**Oryza sativa Os01g0795000 Os01g0795000 protein**

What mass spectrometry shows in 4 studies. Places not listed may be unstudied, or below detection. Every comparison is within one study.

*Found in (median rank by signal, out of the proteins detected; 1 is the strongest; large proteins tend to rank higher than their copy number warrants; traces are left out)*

- leaf	no. 2500 of 7500 (3 studies, 1700 to 3400)
- seedling	no. 2200 of 4200 (1 study)

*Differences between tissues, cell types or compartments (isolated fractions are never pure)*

- Oryza sativa; seed vs leaf: 9.1-fold lower (n=3)